PC 15:1_22:6

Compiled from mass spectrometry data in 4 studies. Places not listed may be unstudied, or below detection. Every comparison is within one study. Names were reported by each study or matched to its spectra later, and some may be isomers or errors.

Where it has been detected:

  dedifferentiated liposarcoma cells (Homo sapiens)	1 study
  blood (Homo sapiens)	1 study
  mPDAC1 cells (Mus musculus)	1 study
  pancreatic cancer cells (Mus musculus)	1 study
  CD8+ T cells (Mus musculus)	1 study

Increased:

  tung oil-BSA vs fatty acid-free BSA, cells in TIFM — mouse mPDAC1 pancreatic cancer cells cultured in TIFM (tumor interstitial fluid medium) — 1.9× (n=3)